PA0961 Probable cold-shock protein, Pseudomonas aeruginosa [Q9I4Z8]

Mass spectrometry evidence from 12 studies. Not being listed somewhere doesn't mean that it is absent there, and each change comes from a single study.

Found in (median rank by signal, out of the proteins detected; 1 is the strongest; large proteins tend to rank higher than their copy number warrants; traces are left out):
cultured cells (Pseudomonas aeruginosa with Pseudomonas phage WCHPA-P1)	#400 of 3400 (1 study)
cultured cells (Pseudomonas aeruginosa with Pseudomonas phage phiKZ)	#720 of 3000 (2 studies, 510 to 920)
intracellular in epithelial cells (Pseudomonas aeruginosa with Homo sapiens)	#1100 of 4200 (1 study)
cultured cells	#1000 of 3100 (8 studies, middle half 870 to 1100)

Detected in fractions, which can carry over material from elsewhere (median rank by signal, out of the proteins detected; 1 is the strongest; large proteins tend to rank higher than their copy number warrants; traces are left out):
cultured cells, extracellular vesicles	#390 of 1500 (2 studies, 320 to 460)

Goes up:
Pseudomonas aeruginosa clinical isolate LESB58 grown in cation-adjusted Mueller-Hinton broth; carbenicillin (4 h) vs untreated 4 h control: 2.4× (n=4)

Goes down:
Pseudomonas aeruginosa cultured in LB medium to early stationary phase; oxaborole-resistant mutant 5 vs wild type: 2.8× (n=4)
Pseudomonas aeruginosa cultured in LB medium to early stationary phase; oxaborole-resistant mutant 7 vs wild type: 3× (n=4)
Pseudomonas aeruginosa cultured in LB medium to early stationary phase; oxaborole-resistant mutant 10 vs wild type: 2.8× (n=4)
Pseudomonas aeruginosa cultured in LB medium to early stationary phase; oxaborole-resistant mutant 11 vs wild type: 2.8× (n=4)